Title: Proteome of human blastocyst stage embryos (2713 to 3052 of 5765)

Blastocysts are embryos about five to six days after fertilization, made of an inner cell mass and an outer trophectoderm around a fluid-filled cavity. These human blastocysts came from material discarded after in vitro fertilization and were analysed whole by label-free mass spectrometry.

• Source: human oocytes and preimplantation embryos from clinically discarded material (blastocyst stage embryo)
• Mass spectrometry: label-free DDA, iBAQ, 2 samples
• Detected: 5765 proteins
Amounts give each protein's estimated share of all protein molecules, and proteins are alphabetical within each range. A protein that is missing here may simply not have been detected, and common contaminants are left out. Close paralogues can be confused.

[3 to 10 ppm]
• AACS – Acetoacetyl-CoA synthetase [Q86V21]
• ABHD12 – Lysophosphatidylserine lipase ABHD12 [Q8N2K0]
• ABLIM2 – Actin-binding LIM protein 2 [Q6H8Q1]
• ACAD11 – Acyl-CoA dehydrogenase family member 11 [Q709F0]
• ACSL1 – Long-chain-fatty-acid--CoA ligase 1 [P33121]
• ACTMAP – Actin maturation protease [Q5BKX5]
• ACTR3B – Actin-related protein 3B [Q9P1U1]
• ADO – 2-aminoethanethiol dioxygenase [Q96SZ5]
• AGAP1 – Arf-GAP with GTPase, ANK repeat and PH domain-containing protein 1 [Q9UPQ3]
• AGPAT5 – 1-acyl-sn-glycerol-3-phosphate acyltransferase epsilon [Q9NUQ2]
• AHCYL1 – S-adenosylhomocysteine hydrolase-like protein 1 [O43865]
• ALG11 – GDP-Man:Man(3)GlcNAc(2)-PP-Dol alpha-1,2-mannosyltransferase [Q2TAA5]
• ALG8 – Dolichyl pyrophosphate Glc1Man9GlcNAc2 alpha-1,3-glucosyltransferase [Q9BVK2]
• ANKEF1 – Ankyrin repeat and EF-hand domain-containing protein 1 [Q9NU02]
• ANKRD35 – Ankyrin repeat domain-containing protein 35 [Q8N283]
• AP2A1 – AP-2 complex subunit alpha-1 [O95782]
• APPL2 – DCC-interacting protein 13-beta [Q8NEU8]
• ARFIP1 – Arfaptin-1 [P53367]
• ARHGAP26 – Rho GTPase-activating protein 26 [Q9UNA1]
• ARHGAP32 – Rho GTPase-activating protein 32 [A7KAX9]
• ARHGAP5 – Rho GTPase-activating protein 5 [Q13017]
• ARMCX2 – Armadillo repeat-containing X-linked protein 2 [Q7L311]
• ATAD2B – ATPase family AAA domain-containing protein 2B [Q9ULI0]
• ATM – Serine-protein kinase ATM [Q13315]
• ATP11C – Phospholipid-transporting ATPase IG [Q8NB49]
• ATP6AP1 – V-type proton ATPase subunit S1 [Q15904]
• ATPAF1 – ATP synthase mitochondrial F1 complex assembly factor 1 [Q5TC12]
• BAG2 – BAG family molecular chaperone regulator 2 [O95816]
• BDH2 – Dehydrogenase/reductase SDR family member 6 [Q9BUT1]
• BLM – RecQ-like DNA helicase BLM [P54132]
• BMP15 – Bone morphogenetic protein 15 [O95972]
• BOD1 – Biorientation of chromosomes in cell division protein 1 [Q96IK1]
• BRD4 – Bromodomain-containing protein 4 [O60885]
• BRPF3 – Bromodomain and PHD finger-containing protein 3 [Q9ULD4]
• BYSL – Bystin [Q13895]
• C2CD4C – C2 calcium-dependent domain-containing protein 4C [Q8TF44]
• CARM1 – Histone-arginine methyltransferase CARM1 [Q86X55]
• CASK – Peripheral plasma membrane protein CASK [O14936]
• CASTOR2 – Cytosolic arginine sensor for mTORC1 subunit 2 [A6NHX0]
• CCDC127 – Coiled-coil domain-containing protein 127 [Q96BQ5]
• CCDC174 – Coiled-coil domain-containing protein 174 [Q6PII3]
• CCDC85C – Coiled-coil domain-containing protein 85C [A6NKD9]
• CCDC91 – Coiled-coil domain-containing protein 91 [Q7Z6B0]
• CDC27 – Cell division cycle protein 27 homolog [P30260]
• CDC42EP4 – Cdc42 effector protein 4 [Q9H3Q1]
• CDCA8 – Borealin [Q53HL2]
• CDH2 – Cadherin-2 [P19022]
• CENPB – Major centromere autoantigen B [P07199]
• CENPF – Centromere protein F [P49454]
• CFDP1 – Craniofacial development protein 1 [Q9UEE9]
• CHDH – Choline dehydrogenase, mitochondrial [Q8NE62]
• CHML – Rab proteins geranylgeranyltransferase component A 2 [P26374]
• CHMP3 – Charged multivesicular body protein 3 [Q9Y3E7]
• CLIP1 – CAP-Gly domain-containing linker protein 1 [P30622]
• CNPY2 – Protein canopy homolog 2 [Q9Y2B0]
• CNRIP1 – CB1 cannabinoid receptor-interacting protein 1 [Q96F85]
• COA3 – Cytochrome c oxidase assembly factor 3 homolog, mitochondrial [Q9Y2R0]
• COL11A1 – Collagen alpha-1(XI) chain [P12107]
• COLGALT1 – Procollagen galactosyltransferase 1 [Q8NBJ5]
• CPSF3 – Cleavage and polyadenylation specificity factor subunit 3 [Q9UKF6]
• CTCF – Transcriptional repressor CTCF [P49711]
• DARS2 – Aspartate--tRNA ligase, mitochondrial [Q6PI48]
• DBT – Lipoamide acyltransferase component of branched-chain alpha-keto acid dehydrogenase complex, mitochondrial [P11182]
• DCTPP1 – dCTP pyrophosphatase 1 [Q9H773]
• DDAH2 – Putative hydrolase DDAH2 [O95865]
• DDRGK1 – DDRGK domain-containing protein 1 [Q96HY6]
• DDX23 – Probable ATP-dependent RNA helicase DDX23 [Q9BUQ8]
• DDX47 – Probable ATP-dependent RNA helicase DDX47 [Q9H0S4]
• DENND11 – DENN domain-containing protein 11 [A4D1U4]
• DENND5A – DENN domain-containing protein 5A [Q6IQ26]
• DERPC – Decreased expression in renal and prostate cancer protein [P0CG12]
• DHTKD1 – 2-oxoadipate dehydrogenase complex component E1 [Q96HY7]
• DHX29 – ATP-dependent RNA helicase DHX29 [Q7Z478]
• DNAJA4 – DnaJ homolog subfamily A member 4 [Q8WW22]
• DNAJB14 – DnaJ homolog subfamily B member 14 [Q8TBM8]
• DNM2 – Dynamin-2 [P50570]
• DNMBP – Dynamin-binding protein [Q6XZF7]
• DNTTIP1 – Deoxynucleotidyltransferase terminal-interacting protein 1 [Q9H147]
• DOHH – Deoxyhypusine hydroxylase [Q9BU89]
• DYNC2I2 – Cytoplasmic dynein 2 intermediate chain 2 [Q96EX3]
• ECPAS – Proteasome adapter and scaffold protein ECM29 [Q5VYK3]
• ELP1 – Elongator complex protein 1 [O95163]
• ENO2 – Gamma-enolase [P09104]
• EPB41L2 – Band 4.1-like protein 2 [O43491]
• EPB41L5 – Band 4.1-like protein 5 [Q9HCM4]
• ERO1B – ERO1-like protein beta [Q86YB8]
• ETNK2 – Ethanolamine kinase 2 [Q9NVF9]
• EXOSC1 – Exosome complex component CSL4 [Q9Y3B2]
• EXOSC9 – Exosome complex component RRP45 [Q06265]
• FAM111B – Serine protease FAM111B [Q6SJ93]
• FCSK – L-fucose kinase [Q8N0W3]
• FDX2 – Ferredoxin-2, mitochondrial [Q6P4F2]
• FGFR1 – Fibroblast growth factor receptor 1 [P11362]
• FIP1L1 – Pre-mRNA 3'-end-processing factor FIP1 [Q6UN15]
• FRMD5 – FERM domain-containing protein 5 [Q7Z6J6]
• FTSJ3 – pre-rRNA 2'-O-ribose RNA methyltransferase FTSJ3 [Q8IY81]
• FUNDC1 – FUN14 domain-containing protein 1 [Q8IVP5]
• GARRE1 – Granule associated Rac and RHOG effector protein 1 [O15063]
• GCDH – Glutaryl-CoA dehydrogenase, mitochondrial [Q92947]
• GEMIN2 – Gem-associated protein 2 [O14893]
• GEMIN4 – Gem-associated protein 4 [P57678]
• GLRX2 – Glutaredoxin-2, mitochondrial [Q9NS18]
• GNE – Bifunctional UDP-N-acetylglucosamine 2-epimerase/N-acetylmannosamine kinase [Q9Y223]
• GOLGB1 – Golgin subfamily B member 1 [Q14789]
• GOLM1 – Golgi membrane protein 1 [Q8NBJ4]
• GOLPH3 – Golgi phosphoprotein 3 [Q9H4A6]
• GPN2 – GPN-loop GTPase 2 [Q9H9Y4]
• GPN3 – GPN-loop GTPase 3 [Q9UHW5]
• GPX7 – Glutathione peroxidase 7 [Q96SL4]
• GPX8 – Probable glutathione peroxidase 8 [Q8TED1]
• GRAMD1B – Protein Aster-B [Q3KR37]
• GTF2B – Transcription initiation factor IIB [Q00403]
• GTF2E2 – Transcription initiation factor IIE subunit beta [P29084]
• GTPBP1 – GTP-binding protein 1 [O00178]
• HACD2 – Very-long-chain (3R)-3-hydroxyacyl-CoA dehydratase 2 [Q6Y1H2]
• HASPIN – Serine/threonine-protein kinase haspin [Q8TF76]
• HCFC1 – Host cell factor 1 [P51610]
• HERC1 – Probable E3 ubiquitin-protein ligase HERC1 [Q15751]
• HMCES – Abasic site processing protein HMCES [Q96FZ2]
• HMMR – Hyaluronan mediated motility receptor [O75330]
• HNRNPAB – Heterogeneous nuclear ribonucleoprotein A/B [Q99729]
• HPDL – 4-hydroxyphenylpyruvate dioxygenase-like protein [Q96IR7]
• HS1BP3 – HCLS1-binding protein 3 [Q53T59]
• HSPBP1 – Hsp70-binding protein 1 [Q9NZL4]
• HTATIP2 – Protein HTATIP2 [Q9BUP3]
• ID4 – DNA-binding protein inhibitor ID-4 [P47928]
• IDE – Insulin-degrading enzyme [P14735]
• ILKAP – Integrin-linked kinase-associated serine/threonine phosphatase 2C [Q9H0C8]
• IMP4 – U3 small nucleolar ribonucleoprotein protein IMP4 [Q96G21]
• INTU – Protein inturned [Q9ULD6]
• IQCB1 – IQ calmodulin-binding motif-containing protein 1 [Q15051]
• ISYNA1 – Inositol-3-phosphate synthase 1 [Q9NPH2]
• ITGA6 – Integrin alpha-6 [P23229]
• ITPK1 – Inositol-tetrakisphosphate 1-kinase [Q13572]
• KCNN2 – Small conductance calcium-activated potassium channel protein 2 [Q9H2S1]
• KCTD9 – BTB/POZ domain-containing protein KCTD9 [Q7L273]
• KDM8 – Bifunctional peptidase and arginyl-hydroxylase JMJD5 [Q8N371]
• KIF17 – Kinesin-like protein KIF17 [Q9P2E2]
• KIF20B – Kinesin-like protein KIF20B [Q96Q89]
• KIF23 – Kinesin-like protein KIF23 [Q02241]
• KLHL23 – Kelch-like protein 23 [Q8NBE8]
• KYAT3 – Kynurenine--oxoglutarate transaminase 3 [Q6YP21]
• LENG1 – Leukocyte receptor cluster member 1 [Q96BZ8]
• LETMD1 – LETM1 domain-containing protein 1 [Q6P1Q0]
• LIG3 – DNA ligase 3 [P49916]
• LIMD1 – LIM domain-containing protein 1 [Q9UGP4]
• LMF2 – Lipase maturation factor 2 [Q9BU23]
• LRATD2 – Protein LRATD2 [Q96KN1]
• LRIF1 – Ligand-dependent nuclear receptor-interacting factor 1 [Q5T3J3]
• LRRC42 – Leucine-rich repeat-containing protein 42 [Q9Y546]
• LUZP1 – Leucine zipper protein 1 [Q86V48]
• MAPK4 – Mitogen-activated protein kinase 4 [P31152]
• MARK3 – MAP/microtubule affinity-regulating kinase 3 [P27448]
• MED28 – Mediator of RNA polymerase II transcription subunit 28 [Q9H204]
• METTL21A – Protein N-lysine methyltransferase METTL21A [Q8WXB1]
• MFN1 – Mitofusin-1 [Q8IWA4]
• MGA – MAX gene-associated protein [Q8IWI9]
• MLLT1 – Protein ENL [Q03111]
• MMS19 – MMS19 nucleotide excision repair protein homolog [Q96T76]
• MPHOSPH6 – M-phase phosphoprotein 6 [Q99547]
• MRM1 – rRNA methyltransferase 1, mitochondrial [Q6IN84]
• MRPL14 – Large ribosomal subunit protein uL14m [Q6P1L8]
• MRPL53 – Large ribosomal subunit protein mL53 [Q96EL3]
• MRPS18A – Large ribosomal subunit protein mL66 [Q9NVS2]
• MRPS6 – Small ribosomal subunit protein bS6m [P82932]
• MSANTD2 – Myb/SANT-like DNA-binding domain-containing protein 2 [Q6P1R3]
• MSH6 – DNA mismatch repair protein Msh6 [P52701]
• MSTO1 – Protein misato homolog 1 [Q9BUK6]
• MT-ND5 – NADH-ubiquinone oxidoreductase chain 5 [P03915]
• MTA1 – Metastasis-associated protein MTA1 [Q13330]
• MYCN – N-myc proto-oncogene protein [P04198]
• MYG1 – MYG1 exonuclease [Q9HB07]
• MYO19 – Unconventional myosin-XIX [Q96H55]
• MYO1E – Unconventional myosin-Ie [Q12965]
• NAA40 – N-alpha-acetyltransferase 40 [Q86UY6]
• NDC80 – Kinetochore protein NDC80 homolog [O14777]
• NDRG1 – Protein NDRG1 [Q92597]
• NDUFS5 – NADH dehydrogenase [ubiquinone] iron-sulfur protein 5 [O43920]
• NEDD1 – Protein NEDD1 [Q8NHV4]
• NEMF – Ribosome quality control complex subunit NEMF [O60524]
• NMT1 – Glycylpeptide N-tetradecanoyltransferase 1 [P30419]
• NOC4L – Nucleolar complex protein 4 homolog [Q9BVI4]
• NOCT – Nocturnin [Q9UK39]
• NOP14 – Nucleolar protein 14 [P78316]
• NPC2 – NPC intracellular cholesterol transporter 2 [P61916]
• NSDHL – Sterol-4-alpha-carboxylate 3-dehydrogenase, decarboxylating [Q15738]
• NSUN5 – 28S rRNA (cytosine-C(5))-methyltransferase [Q96P11]
• NT5DC1 – 5'-nucleotidase domain-containing protein 1 [Q5TFE4]
• NUDCD1 – NudC domain-containing protein 1 [Q96RS6]
• NUDT16L1 – Tudor-interacting repair regulator protein [Q9BRJ7]
• NUDT9 – ADP-ribose pyrophosphatase, mitochondrial [Q9BW91]
• NUP153 – Nuclear pore complex protein Nup153 [P49790]
• NUP210 – Nuclear pore membrane glycoprotein 210 [Q8TEM1]
• NXF1 – Nuclear RNA export factor 1 [Q9UBU9]
• OCLN – Occludin [Q16625]
• OGA – Protein O-GlcNAcase [O60502]
• ORC3 – Origin recognition complex subunit 3 [Q9UBD5]
• ORC5 – Origin recognition complex subunit 5 [O43913]
• ORC6 – Origin recognition complex subunit 6 [Q9Y5N6]
• PACSIN3 – Protein kinase C and casein kinase substrate in neurons protein 3 [Q9UKS6]
• PAFAH2 – Platelet-activating factor acetylhydrolase 2, cytoplasmic [Q99487]
• PALB2 – Partner and localizer of BRCA2 [Q86YC2]
• PALM2AKAP2 – PALM2-AKAP2 fusion protein [Q9Y2D5]
• PBDC1 – Protein PBDC1 [Q9BVG4]
• PDZRN3 – E3 ubiquitin-protein ligase PDZRN3 [Q9UPQ7]
• PELP1 – Proline-, glutamic acid- and leucine-rich protein 1 [Q8IZL8]
• PIAS4 – E3 SUMO-protein ligase PIAS4 [Q8N2W9]
• PLCD1 – 1-phosphatidylinositol 4,5-bisphosphate phosphodiesterase delta-1 [P51178]
• PLEKHA7 – Pleckstrin homology domain-containing family A member 7 [Q6IQ23]
• PLEKHG4 – Puratrophin-1 [Q58EX7]
• POC5 – Centrosomal protein POC5 [Q8NA72]
• POLE – DNA polymerase epsilon catalytic subunit A [Q07864]
• PRDM15 – PR domain zinc finger protein 15 [P57071]
• PRKAB1 – 5'-AMP-activated protein kinase subunit beta-1 [Q9Y478]
• PRKRA – Interferon-inducible double-stranded RNA-dependent protein kinase activator A [O75569]
• PRPF3 – U4/U6 small nuclear ribonucleoprotein Prp3 [O43395]
• PSME4 – Proteasome activator complex subunit 4 [Q14997]
• PSMG1 – Proteasome assembly chaperone 1 [O95456]
• PTGES – Prostaglandin E synthase [O14684]
• PTK2 – Focal adhesion kinase 1 [Q05397]
• PTP4A2 – Protein tyrosine phosphatase type IVA 2 [Q12974]
• PTPN21 – Tyrosine-protein phosphatase non-receptor type 21 [Q16825]
• QKI – KH domain-containing RNA-binding protein QKI [Q96PU8]
• QTRT1 – Queuine tRNA-ribosyltransferase catalytic subunit 1 [Q9BXR0]
• R3HDM1 – R3H domain-containing protein 1 [Q15032]
• RAB13 – Ras-related protein Rab-13 [P51153]
• RAB19 – Ras-related protein Rab-19 [A4D1S5]
• RAB22A – Ras-related protein Rab-22A [Q9UL26]
• RAB6C/RAB6D – Ras-related protein Rab-6C [Q9H0N0]
• RANBP3 – Ran-binding protein 3 [Q9H6Z4]
• RAP1A – Ras-related protein Rap-1A [P62834]
• RARRES2 – Retinoic acid receptor responder protein 2 [Q99969]
• RARS2 – Probable arginine--tRNA ligase, mitochondrial [Q5T160]
• RAVER1 – Ribonucleoprotein PTB-binding 1 [Q8IY67]
• RBBP5 – Retinoblastoma-binding protein 5 [Q15291]
• RBM28 – RNA-binding protein 28 [Q9NW13]
• RBMS1 – RNA-binding motif, single-stranded-interacting protein 1 [P29558]
• RCOR3 – REST corepressor 3 [Q9P2K3]
• REM2 – GTP-binding protein REM 2 [Q8IYK8]
• RFX1 – MHC class II regulatory factor RFX1 [P22670]
• RHEBL1 – GTPase RhebL1 [Q8TAI7]
• RHOT2 – Mitochondrial Rho GTPase 2 [Q8IXI1]
• RIMOC1 – RAB7A-interacting MON1-CCZ1 complex subunit 1 [A6NDU8]
• RINT1 – RAD50-interacting protein 1 [Q6NUQ1]
• RNF138 – E3 ubiquitin-protein ligase RNF138 [Q8WVD3]
• RNPS1 – RNA-binding protein with serine-rich domain 1 [Q15287]
• ROCK1 – Rho-associated protein kinase 1 [Q13464]
• RPF1 – Ribosome production factor 1 [Q9H9Y2]
• RRAS – Ras-related protein R-Ras [P10301]
• RRM2 – Ribonucleoside-diphosphate reductase subunit M2 [P31350]
• RRP1 – Ribosomal RNA processing protein 1 homolog A [P56182]
• RRP7A – Ribosomal RNA-processing protein 7 homolog A [Q9Y3A4]
• RRP9 – U3 small nucleolar RNA-interacting protein 2 [O43818]
• SATB1 – DNA-binding protein SATB1 [Q01826]
• SELENON – Selenoprotein N [Q9NZV5]
• SH3GL1 – Endophilin-A2 [Q99961]
• SH3GLB2 – Endophilin-B2 [Q9NR46]
• SIK3 – Serine/threonine-protein kinase SIK3 [Q9Y2K2]
• SIN3A – Paired amphipathic helix protein Sin3a [Q96ST3]
• SKIC2 – Superkiller complex protein 2 [Q15477]
• SLC15A4 – Solute carrier family 15 member 4 [Q8N697]
• SLC35C1 – GDP-fucose transporter 1 [Q96A29]
• SLC35F2 – Solute carrier family 35 member F2 [Q8IXU6]
• SLC6A8 – Sodium- and chloride-dependent creatine transporter 1 [P48029]
• SLC7A3 – Cationic amino acid transporter 3 [Q8WY07]
• SMARCA4 – SWI/SNF-related matrix-associated actin-dependent regulator of chromatin subfamily A member 4 [P51532]
• SMC4 – Structural maintenance of chromosomes protein 4 [Q9NTJ3]
• SMYD5 – Protein-lysine N-trimethyltransferase SMYD5 [Q6GMV2]
• SNTB2 – Beta-2-syntrophin [Q13425]
• SNU13 – NHP2-like protein 1 [P55769]
• SORBS3 – Vinexin [O60504]
• SPATC1L – Speriolin-like protein [Q9H0A9]
• SPATS2L – SPATS2-like protein [Q9NUQ6]
• SPCS2 – Signal peptidase complex subunit 2 [Q15005]
• SPCS3 – Signal peptidase complex subunit 3 [P61009]
• SPIN1 – Spindlin-1 [Q9Y657]
• SPRYD4 – SPRY domain-containing protein 4 [Q8WW59]
• ST3GAL2 – CMP-N-acetylneuraminate-beta-galactosamide-alpha-2,3-sialyltransferase 2 [Q16842]
• STAMBP – STAM-binding protein [O95630]
• STAMBPL1 – AMSH-like protease [Q96FJ0]
• STK26 – Serine/threonine-protein kinase 26 [Q9P289]
• STX6 – Syntaxin-6 [O43752]
• SUMO1/SUMO1P1 – Small ubiquitin-related modifier 1 [P63165]
• SVIL – Supervillin [O95425]
• SYNE1 – Nesprin-1 [Q8NF91]
• TAF1C – TATA box-binding protein-associated factor RNA polymerase I subunit C [Q15572]
• TASP1 – Threonine aspartase 1 [Q9H6P5]
• TBC1D4 – TBC1 domain family member 4 [O60343]
• TESK1 – Dual specificity testis-specific protein kinase 1 [Q15569]
• TESK2 – Dual specificity testis-specific protein kinase 2 [Q96S53]
• TFCP2 – Alpha-globin transcription factor CP2 [Q12800]
• THOP1 – Thimet oligopeptidase [P52888]
• TIGD2 – Tigger transposable element-derived protein 2 [Q4W5G0]
• TIMMDC1 – Complex I assembly factor TIMMDC1, mitochondrial [Q9NPL8]
• TJP2 – Tight junction protein 2 [Q9UDY2]
• TKFC – Triokinase/FMN cyclase [Q3LXA3]
• TLN1 – Talin-1 [Q9Y490]
• TMC6 – Transmembrane channel-like protein 6 [Q7Z403]
• TMEM245 – Transmembrane protein 245 [Q9H330]
• TNPO3 – Transportin-3 [Q9Y5L0]
• TNRC6B – Trinucleotide repeat-containing gene 6B protein [Q9UPQ9]
• TOLLIP – Toll-interacting protein [Q9H0E2]
• TOR1B – Torsin-1B [O14657]
• TRAPPC10 – Trafficking protein particle complex subunit 10 [P48553]
• TRIP10 – Cdc42-interacting protein 4 [Q15642]
• TRMT13 – tRNA:m(4)X modification enzyme TRM13 homolog [Q9NUP7]
• TRNT1 – CCA tRNA nucleotidyltransferase 1, mitochondrial [Q96Q11]
• TRRAP – Transformation/transcription domain-associated protein [Q9Y4A5]
• TTC7A – Tetratricopeptide repeat protein 7A [Q9ULT0]
• TUBE1 – Tubulin epsilon chain [Q9UJT0]
• UBE2S – Ubiquitin-conjugating enzyme E2 S [Q16763]
• UBR5 – E3 ubiquitin-protein ligase UBR5 [O95071]
• UCK2 – Uridine-cytidine kinase 2 [Q9BZX2]
• UFL1 – E3 UFM1-protein ligase 1 [O94874]
• UNC119B – Protein unc-119 homolog B [A6NIH7]
• URB1 – Nucleolar pre-ribosomal-associated protein 1 [O60287]
• VCAN – Versican core protein [P13611]
• VPS33B – Vacuolar protein sorting-associated protein 33B [Q9H267]
• VPS41 – Vacuolar protein sorting-associated protein 41 homolog [P49754]
• WDR75 – WD repeat-containing protein 75 [Q8IWA0]
• WNK3 – Serine/threonine-protein kinase WNK3 [Q9BYP7]
• WTIP – Wilms tumor protein 1-interacting protein [A6NIX2]
• XAB2 – Pre-mRNA-splicing factor SYF1 [Q9HCS7]
• XIAP – E3 ubiquitin-protein ligase XIAP [P98170]
• XPNPEP3 – Xaa-Pro aminopeptidase 3 [Q9NQH7]
• XRN1 – 5'-3' exoribonuclease 1 [Q8IZH2]
• YTHDC1 – YTH domain-containing protein 1 [Q96MU7]
• ZBED1 – E3 SUMO-protein ligase ZBED1 [O96006]
• ZFYVE21 – Zinc finger FYVE domain-containing protein 21 [Q9BQ24]
• ZNF146 – Zinc finger protein OZF [Q15072]
• ZNF3 – Zinc finger protein 3 [P17036]
• ZNF318 – Zinc finger protein 318 [Q5VUA4]
• ZNF446 – Zinc finger protein 446 [Q9NWS9]
• ZNF521 – Zinc finger protein 521 [Q96K83]
• ZNF529 – Zinc finger protein 529 [Q6P280]
• ZNF609 – Zinc finger protein 609 [O15014]
• ZNF638 – Zinc finger protein 638 [Q14966]
• ZP4 – Zona pellucida sperm-binding protein 4 [Q12836]
• ZSWIM9 – Uncharacterized protein ZSWIM9 [Q86XI8]
• ZW10 – Centromere/kinetochore protein zw10 homolog [O43264]